**SAG-related sequence protein SRS22E (TGGT1_359770), Toxoplasma gondii**

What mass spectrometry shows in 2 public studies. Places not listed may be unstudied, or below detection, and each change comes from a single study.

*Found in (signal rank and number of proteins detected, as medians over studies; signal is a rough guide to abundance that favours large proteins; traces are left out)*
tachyzoites [#3000 of 4400 (1 study)]

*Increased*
Toxoplasma gondii tachyzoites (RH dKU80 background) complemented with TgPRO, grown in human fibroblasts and isolated | 1% oxygen vs 21% oxygen, in parasites with wild-type TgPRO | 2.1× (n=3)
Toxoplasma gondii tachyzoites (RH dKU80 background) complemented with TgPRO, grown in human fibroblasts and isolated | 1% oxygen vs 21% oxygen, in parasites with RNA-binding-deficient TgPRO mutant | 1.6× (n=3)